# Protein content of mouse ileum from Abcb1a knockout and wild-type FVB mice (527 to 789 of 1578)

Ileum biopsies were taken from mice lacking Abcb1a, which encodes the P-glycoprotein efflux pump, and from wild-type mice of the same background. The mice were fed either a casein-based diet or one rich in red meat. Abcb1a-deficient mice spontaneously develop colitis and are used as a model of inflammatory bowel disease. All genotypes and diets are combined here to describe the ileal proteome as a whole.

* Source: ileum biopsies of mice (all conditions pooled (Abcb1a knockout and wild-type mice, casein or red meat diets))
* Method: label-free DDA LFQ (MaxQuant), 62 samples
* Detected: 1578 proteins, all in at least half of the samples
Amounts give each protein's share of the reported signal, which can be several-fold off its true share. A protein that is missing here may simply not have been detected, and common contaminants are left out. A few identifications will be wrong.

gene name,description,share (%),detected in
Nucb1,Nucleobindin-1,0.02,53/62
Rnh1,Ribonuclease inhibitor,0.02,46/62
Park7,Parkinson disease protein 7 homolog,0.02,48/62
Rplp1,Large ribosomal subunit protein P1,0.02,59/62
Abcd3,ATP-binding cassette sub-family D member 3,0.02,57/62
Rps6ka1,Ribosomal protein S6 kinase alpha-1,0.02,47/62
Bgn,Biglycan,0.019,40/62
Ddx39b,Spliceosome RNA helicase Ddx39b,0.019,60/62
Rab10,Ras-related protein Rab-10,0.019,60/62
Copb2,Coatomer subunit beta',0.019,49/62
Cyc1,"Cytochrome c1, heme protein, mitochondrial",0.019,49/62
Cryl1,Lambda-crystallin homolog,0.019,55/62
Gstm2,Glutathione S-transferase Mu 2,0.019,55/62
Dmd,Dystrophin,0.019,49/62
Iqgap2,Ras GTPase-activating-like protein IQGAP2,0.019,58/62
Myl12b,Myosin regulatory light chain 12B,0.019,45/62
Psma4,Proteasome subunit alpha type-4,0.019,50/62
Aldh3a2,Aldehyde dehydrogenase family 3 member A2,0.019,62/62
Snrnp200,U5 small nuclear ribonucleoprotein 200 kDa helicase,0.019,62/62
Ndufa9,"NADH dehydrogenase [ubiquinone] 1 alpha subcomplex subunit 9, mitochondrial",0.019,62/62
Selenbp1/Selenbp2,Methanethiol oxidase,0.019,61/62
Mtap,S-methyl-5'-thioadenosine phosphorylase,0.019,60/62
Cox5a,"Cytochrome c oxidase subunit 5A, mitochondrial",0.019,44/62
Asah1,Acid ceramidase,0.019,61/62
Hdlbp,Vigilin,0.019,52/62
Eif3a,Eukaryotic translation initiation factor 3 subunit A,0.018,57/62
Rad23b,UV excision repair protein RAD23 homolog B,0.018,53/62
Coro1c,Coronin-1C,0.018,61/62
Fermt2,Fermitin family homolog 2,0.018,50/62
Ap1b1,AP-1 complex subunit beta-1,0.018,53/62
Esd,S-formylglutathione hydrolase,0.018,55/62
Cdc37,Hsp90 co-chaperone Cdc37,0.018,59/62
Rps17,Small ribosomal subunit protein eS17,0.018,51/62
Gda,Guanine deaminase,0.018,61/62
Gpa33,Cell surface A33 antigen,0.018,60/62
Cct4,T-complex protein 1 subunit delta,0.018,45/62
Idh3b,Isocitrate dehydrogenase,0.018,56/62
Hnrnpm,Heterogeneous nuclear ribonucleoprotein M,0.018,51/62
Eps15,Epidermal growth factor receptor substrate 15,0.018,50/62
Eln,Elastin,0.018,49/62
Camk2d,Calcium/calmodulin-dependent protein kinase type II subunit delta,0.018,56/62
Cpne3,Copine-3,0.018,59/62
Acsl1,Long-chain-fatty-acid--CoA ligase 1,0.018,57/62
Psmc5,26S proteasome regulatory subunit 8,0.018,61/62
Dbnl,Drebrin-like protein,0.018,59/62
Acads,"Short-chain specific acyl-CoA dehydrogenase, mitochondrial",0.018,51/62
Arl8a,ADP-ribosylation factor-like protein 8A,0.018,62/62
Hdgf,Hepatoma-derived growth factor,0.018,58/62
Ptbp1,Polypyrimidine tract-binding protein 1,0.017,55/62
Rpl9,Large ribosomal subunit protein uL6,0.017,52/62
Tcp1,T-complex protein 1 subunit alpha,0.017,58/62
Mapre1,Microtubule-associated protein RP/EB family member 1,0.017,57/62
Nars1,"Asparagine--tRNA ligase, cytoplasmic",0.017,46/62
Alpi,Alkaline phosphatase,0.017,60/62
Cbr1,Carbonyl reductase [NADPH] 1,0.017,54/62
Ugdh,UDP-glucose 6-dehydrogenase,0.017,47/62
Nsf,Vesicle-fusing ATPase,0.017,59/62
Ppp1cc,Serine/threonine-protein phosphatase PP1-gamma catalytic subunit,0.017,61/62
Rbbp4,Histone-binding protein RBBP4,0.017,61/62
Tmed9,Transmembrane emp24 domain-containing protein 9,0.017,53/62
Otub1,Ubiquitin thioesterase OTUB1,0.017,57/62
Aldh1l1,Cytosolic 10-formyltetrahydrofolate dehydrogenase,0.017,56/62
Mcam,Cell surface glycoprotein MUC18,0.017,49/62
Suclg2,"Succinate--CoA ligase [GDP-forming] subunit beta, mitochondrial",0.017,48/62
Mep1b,Meprin A subunit beta,0.017,57/62
Hnrnph1,Heterogeneous nuclear ribonucleoprotein H,0.017,44/62
Myo7b,Unconventional myosin-VIIb,0.017,58/62
Gpx3,Glutathione peroxidase 3,0.017,59/62
Atp2a3,Sarcoplasmic/endoplasmic reticulum calcium ATPase 3,0.017,60/62
Tmed10,Transmembrane emp24 domain-containing protein 10,0.017,47/62
Hprt1,Hypoxanthine-guanine phosphoribosyltransferase,0.017,45/62
Cotl1,Coactosin-like protein,0.017,58/62
Psmc1,26S proteasome regulatory subunit 4,0.016,58/62
Cd82,CD82 antigen,0.016,52/62
Snrpb/Snrpn,Small nuclear ribonucleoprotein-associated protein B,0.016,57/62
Myh10,Myosin-10,0.016,61/62
Ttn,Titin,0.016,39/62
Ech1,"Delta(3,5)-Delta(2,4)-dienoyl-CoA isomerase, mitochondrial",0.016,50/62
Rpl7,Large ribosomal subunit protein uL30,0.016,60/62
Ppp1ca,Serine/threonine-protein phosphatase PP1-alpha catalytic subunit,0.016,58/62
Idi1,Isopentenyl-diphosphate Delta-isomerase 1,0.016,58/62
Anp32b,Acidic leucine-rich nuclear phosphoprotein 32 family member B,0.016,43/62
Nsfl1c,NSFL1 cofactor p47,0.016,54/62
Rab1a,Ras-related protein Rab-1A,0.016,54/62
Dnajc5,DnaJ homolog subfamily C member 5,0.016,60/62
Myo1c,Unconventional myosin-Ic,0.016,55/62
Pgrmc1,Membrane-associated progesterone receptor component 1,0.016,61/62
Anp32a,Acidic leucine-rich nuclear phosphoprotein 32 family member A,0.016,51/62
Rpl15,Large ribosomal subunit protein eL15,0.016,42/62
Ndufb8,"NADH dehydrogenase [ubiquinone] 1 beta subcomplex subunit 8, mitochondrial",0.016,52/62
Map4,Microtubule-associated protein 4,0.016,59/62
Etf1,Eukaryotic peptide chain release factor subunit 1,0.016,57/62
Glrx,Glutaredoxin-1,0.016,49/62
Atp5c1,ATP synthase subunit gamma,0.016,36/62
Hadhb,"Trifunctional enzyme subunit beta, mitochondrial",0.016,46/62
Ctsd,Cathepsin D,0.016,61/62
Nnt,"NAD(P) transhydrogenase, mitochondrial",0.016,57/62
Nptn,Neuroplastin,0.016,58/62
Acsl5,Long-chain-fatty-acid--CoA ligase 5,0.016,49/62
Vdac3,Non-selective voltage-gated ion channel VDAC3,0.016,47/62
Pmm2,Phosphomannomutase 2,0.015,55/62
Aldh18a1,Delta-1-pyrroline-5-carboxylate synthase,0.015,57/62
Dynll1,"Dynein light chain 1, cytoplasmic",0.015,37/62
Lman1,Protein ERGIC-53,0.015,56/62
Tpt1,Translationally-controlled tumor protein,0.015,43/62
Sgpl1,Sphingosine-1-phosphate lyase 1,0.015,49/62
Cct7,T-complex protein 1 subunit eta,0.015,60/62
Rps27l,Small ribosomal subunit protein eS27-like,0.015,60/62
Ndufb11,"NADH dehydrogenase [ubiquinone] 1 beta subcomplex subunit 11, mitochondrial",0.015,54/62
Grpel1,"GrpE protein homolog 1, mitochondrial",0.015,54/62
Ptpa,Serine/threonine-protein phosphatase 2A activator,0.015,58/62
Vat1,Synaptic vesicle membrane protein VAT-1 homolog,0.015,57/62
Sod1,Superoxide dismutase [Cu-Zn],0.015,62/62
Hsd17b11,Estradiol 17-beta-dehydrogenase 11,0.015,46/62
Ppp2r5d,Serine/threonine-protein phosphatase 2A 56 kDa regulatory subunit,0.015,59/62
Pfdn4,Prefoldin subunit 4,0.015,54/62
Rpl18,Large ribosomal subunit protein eL18,0.015,37/62
Hars1,"Histidine--tRNA ligase, cytoplasmic",0.015,49/62
Nans,N-acetylneuraminate-9-phosphate synthase,0.015,50/62
Cd74,H-2 class II histocompatibility antigen gamma chain,0.015,56/62
H2-D1,"H-2 class I histocompatibility antigen, D-B alpha chain",0.015,54/62
Psma5,Proteasome subunit alpha type-5,0.015,61/62
Ociad1,OCIA domain-containing protein 1,0.015,54/62
Nmt1,Glycylpeptide N-tetradecanoyltransferase 1,0.015,50/62
Ndufb5,"NADH dehydrogenase [ubiquinone] 1 beta subcomplex subunit 5, mitochondrial",0.015,58/62
Lgals8,Galectin-8,0.015,46/62
Ndufs2,"NADH dehydrogenase [ubiquinone] iron-sulfur protein 2, mitochondrial",0.015,47/62
Me1,NADP-dependent malic enzyme,0.015,56/62
Klk1,Kallikrein-1,0.015,56/62
Hmga1,High mobility group protein HMG-I/HMG-Y,0.015,59/62
Hnrnpr,Heterogeneous nuclear ribonucleoprotein Q,0.015,46/62
Gcc2,GRIP and coiled-coil domain-containing protein 2,0.015,51/62
Vps26a,Vacuolar protein sorting-associated protein 26A,0.014,52/62
Nono,Non-POU domain-containing octamer-binding protein,0.014,60/62
Anxa11,Annexin A11,0.014,49/62
Sqor,"Sulfide:quinone oxidoreductase, mitochondrial",0.014,44/62
Casp7,Caspase-7,0.014,59/62
Ilf2,Interleukin enhancer-binding factor 2,0.014,54/62
H2-Aa,"H-2 class II histocompatibility antigen, A-Q alpha chain",0.014,51/62
Rab7a,Ras-related protein Rab-7a,0.014,41/62
Ywhag,14-3-3 protein gamma,0.014,43/62
Ank2,Ankyrin-2,0.014,55/62
Ppp2r5a,Serine/threonine-protein phosphatase 2A 56 kDa regulatory subunit alpha isoform,0.014,57/62
A1bg,Alpha-1B-glycoprotein,0.014,44/62
Serbp1,SERPINE1 mRNA-binding protein 1,0.014,60/62
Lmod1,Leiomodin-1,0.014,54/62
Rac2/Rac1/Rac3,Ras-related C3 botulinum toxin substrate 2,0.014,52/62
Txnl1,Thioredoxin-like protein 1,0.014,43/62
Gpt,Alanine aminotransferase 1,0.014,40/62
Hpcal1/Hpca,Hippocalcin-like protein 1,0.014,56/62
Adh5,Alcohol dehydrogenase class-3,0.014,61/62
Lonp1,"Lon protease homolog, mitochondrial",0.014,52/62
Mapre2,Microtubule-associated protein RP/EB family member 2,0.014,50/62
Dad1,Dolichyl-diphosphooligosaccharide--protein glycosyltransferase subunit DAD1,0.014,44/62
Rps14,Small ribosomal subunit protein uS11,0.014,49/62
Npepps,Puromycin-sensitive aminopeptidase,0.014,46/62
Anxa7,Annexin A7,0.014,47/62
Dcps,m7GpppX diphosphatase,0.014,53/62
Prph,Peripherin,0.014,55/62
Ywhab,14-3-3 protein beta/alpha,0.014,47/62
Adk,Adenosine kinase,0.013,60/62
Rpl6,Large ribosomal subunit protein eL6,0.013,48/62
Clic1,Chloride intracellular channel protein 1,0.013,47/62
Gimap4,GTPase IMAP family member 4,0.013,48/62
Ywhah,14-3-3 protein eta,0.013,38/62
Psmd3,26S proteasome non-ATPase regulatory subunit 3,0.013,46/62
Sec23b,Protein transport protein Sec23B,0.013,50/62
Mmut,"Methylmalonyl-CoA mutase, mitochondrial",0.013,60/62
Ipo7,Importin-7,0.013,51/62
Dars1,"Aspartate--tRNA ligase, cytoplasmic",0.013,59/62
Dcn,Decorin,0.013,50/62
H2-K1,"H-2 class I histocompatibility antigen, K-W28 alpha chain",0.013,53/62
Pcbp1,Poly(rC)-binding protein 1,0.013,45/62
Ugp2,UTP--glucose-1-phosphate uridylyltransferase,0.013,51/62
Mthfd1,"C-1-tetrahydrofolate synthase, cytoplasmic",0.013,51/62
Ak2,"Adenylate kinase 2, mitochondrial",0.013,46/62
Atp5mk,"ATP synthase F(0) complex subunit k, mitochondrial",0.013,45/62
Pfdn2,Prefoldin subunit 2,0.013,52/62
Top1,DNA topoisomerase 1,0.013,59/62
Oxct1,"Succinyl-CoA:3-ketoacid coenzyme A transferase 1, mitochondrial",0.013,55/62
Hebp1,Heme-binding protein 1,0.013,52/62
Eif4g1,Eukaryotic translation initiation factor 4 gamma 1,0.013,61/62
Ahnak2,,0.013,54/62
Lyz2,Lysozyme C-2,0.013,47/62
Kif5b,Kinesin-1 heavy chain,0.013,58/62
Myh15,"Myosin, heavy chain 15",0.013,56/62
Capns1,Calpain small subunit 1,0.013,54/62
Itga5,Integrin alpha-5,0.012,56/62
Rps5,Small ribosomal subunit protein uS7,0.012,52/62
Ogn,Mimecan,0.012,58/62
Qars1,Glutamine--tRNA ligase,0.012,45/62
Plcb3,"1-phosphatidylinositol 4,5-bisphosphate phosphodiesterase beta-3",0.012,52/62
Arcn1,Coatomer subunit delta,0.012,48/62
Csnk2a1,Casein kinase II subunit alpha,0.012,42/62
Idh3g,"Isocitrate dehydrogenase [NAD] subunit gamma 1, mitochondrial",0.012,46/62
Tkfc,Triokinase/FMN cyclase,0.012,49/62
Tsc22d1/Tsc22d2,TSC22 domain family protein 1,0.012,58/62
Tars1,"Threonine--tRNA ligase 1, cytoplasmic",0.012,49/62
Chdh,"Choline dehydrogenase, mitochondrial",0.012,50/62
Ighg/Ighg2a,"Ig gamma-2A chain C region, A allele",0.012,43/62
Mat2a,S-adenosylmethionine synthase isoform type-2,0.012,60/62
Nt5c,"5'(3')-deoxyribonucleotidase, cytosolic type",0.012,51/62
Gpd1,"Glycerol-3-phosphate dehydrogenase [NAD(+)], cytoplasmic",0.012,45/62
Hnrnpa0,Heterogeneous nuclear ribonucleoprotein A0,0.012,46/62
Muc13,Mucin-13,0.012,52/62
Sucla2,"Succinate--CoA ligase [ADP-forming] subunit beta, mitochondrial",0.012,60/62
Pdhb,"Pyruvate dehydrogenase E1 component subunit beta, mitochondrial",0.012,49/62
Cd47,Leukocyte surface antigen CD47,0.012,54/62
Rps27,Small ribosomal subunit protein eS27,0.012,36/62
Znf207,BUB3-interacting and GLEBS motif-containing protein ZNF207,0.012,54/62
Ndufs3,"NADH dehydrogenase [ubiquinone] iron-sulfur protein 3, mitochondrial",0.012,40/62
Rps18,Small ribosomal subunit protein uS13,0.012,42/62
Pafah1b1,Platelet-activating factor acetylhydrolase IB subunit beta,0.012,52/62
Hk1,Hexokinase-1,0.012,49/62
Hagh,"Hydroxyacylglutathione hydrolase, mitochondrial",0.012,48/62
Ppp1r12a,Protein phosphatase 1 regulatory subunit 12A,0.012,50/62
Erp44,Endoplasmic reticulum resident protein 44,0.012,56/62
Ddx5,Probable ATP-dependent RNA helicase DDX5,0.012,47/62
Yars1,"Tyrosine--tRNA ligase, cytoplasmic",0.012,55/62
Eftud2,116 kDa U5 small nuclear ribonucleoprotein component,0.012,49/62
Upf1,Regulator of nonsense transcripts 1,0.012,46/62
Acad9,"Complex I assembly factor ACAD9, mitochondrial",0.012,53/62
Lars1,"Leucine--tRNA ligase, cytoplasmic",0.012,51/62
Add3,Gamma-adducin,0.012,51/62
Dpp3,Dipeptidyl peptidase 3,0.012,48/62
Rpl21,Large ribosomal subunit protein eL21,0.012,42/62
Arg2,"Arginase-2, mitochondrial",0.012,55/62
Acaca,Acetyl-CoA carboxylase 1,0.012,51/62
Ube2n,Ubiquitin-conjugating enzyme E2 N,0.012,51/62
Xdh,Xanthine dehydrogenase/oxidase,0.012,52/62
Slc3a2,Amino acid transporter heavy chain SLC3A2,0.012,52/62
Papss2,Bifunctional 3'-phosphoadenosine 5'-phosphosulfate synthase 2,0.012,56/62
Hmgcl,"Hydroxymethylglutaryl-CoA lyase, mitochondrial",0.012,47/62
Vwa5a,von Willebrand factor A domain-containing protein 5A,0.012,56/62
Napa,Alpha-soluble NSF attachment protein,0.012,47/62
Tubb5,Tubulin beta-5 chain,0.012,35/62
Pck2,"Phosphoenolpyruvate carboxykinase [GTP], mitochondrial",0.012,60/62
Hp,Haptoglobin,0.012,40/62
Eps8l3,Epidermal growth factor receptor kinase substrate 8-like protein 3,0.011,59/62
Eif3l,Eukaryotic translation initiation factor 3 subunit L,0.011,53/62
Ptgr1,Prostaglandin reductase 1,0.011,54/62
Serpina3k,Serine protease inhibitor A3K,0.011,50/62
Spr,Sepiapterin reductase,0.011,58/62
Diaph2,Protein diaphanous homolog 2,0.011,41/62
Myo1a,Unconventional myosin-Ia,0.011,40/62
Letm1,Mitochondrial proton/calcium exchanger protein,0.011,57/62
Hnrnpul2,Heterogeneous nuclear ribonucleoprotein U-like protein 2,0.011,53/62
Lsm4,U6 snRNA-associated Sm-like protein LSm4,0.011,60/62
Chp1,Calcineurin B homologous protein 1,0.011,55/62
Col6a5,Collagen alpha-5(VI) chain,0.011,49/62
Rab5c,Ras-related protein Rab-5C,0.011,54/62
Sars1,"Serine--tRNA ligase, cytoplasmic",0.011,57/62
Plxnb2,Plexin-B2,0.011,59/62
Ca2,Carbonic anhydrase 2,0.011,55/62
Supt16h,FACT complex subunit SPT16,0.011,54/62
Dynlrb1,Dynein light chain roadblock-type 1,0.011,52/62
Erap1,Endoplasmic reticulum aminopeptidase 1,0.011,56/62
Susd2,Sushi domain-containing protein 2,0.011,54/62
Cmbl,Carboxymethylenebutenolidase homolog,0.011,53/62
H1-1,Histone H1.1,0.011,33/62
Rpl5,Large ribosomal subunit protein uL18,0.011,42/62
Nudt5,ADP-sugar pyrophosphatase,0.011,52/62
Cnpy2,Protein canopy homolog 2,0.011,56/62